## Danio rerio mrpl20 Large ribosomal subunit protein bL20m

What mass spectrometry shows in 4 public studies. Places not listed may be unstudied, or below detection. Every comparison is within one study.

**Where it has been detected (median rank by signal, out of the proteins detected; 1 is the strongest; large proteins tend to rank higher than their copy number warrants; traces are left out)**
  ventricle [rank 2500 of 5000 (1 study)]
  liver [rank 2600 of 5200 (1 study)]
  larval trunk [rank 3000 of 5700 (1 study)]
  PAC2 cells [rank 3500 of 6400 (1 study)]
  atrium [rank 3300 of 5300 (1 study)]

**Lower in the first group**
  day 18 (early stationary phase) vs day 7 (mid-exponential phase) [zebrafish PAC2 embryonic cell line cultured cells]: 1.8× (n=3)